## Uncharacterized protein (At2g16460), Arabidopsis thaliana

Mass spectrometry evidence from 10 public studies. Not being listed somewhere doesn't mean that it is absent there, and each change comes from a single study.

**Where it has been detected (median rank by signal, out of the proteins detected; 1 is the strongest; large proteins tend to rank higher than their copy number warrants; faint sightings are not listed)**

* root [#2700 of 7800 (2 studies, 1600 to 3900)]
* whole plant [#3200 of 8500 (2 studies, 1900 to 4500)]
* leaf epidermis [#2300 of 3700 (1 study)]
* seedling [#3200 of 5300 (4 studies, 2500 to 4400)]
* seed [#4900 of 7800 (1 study)]

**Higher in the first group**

* carbon starvation vs control with carbon — Arabidopsis thaliana Col-0 plants — 1.7× (n=4)
* carbon starvation vs control with carbon, in atg5 knockout — Arabidopsis thaliana plants — 2× (n=4)

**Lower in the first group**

* nitrogen starvation vs control with nitrogen, in atg8 nine-gene mutant — Arabidopsis thaliana plants — 1.6× (n=4)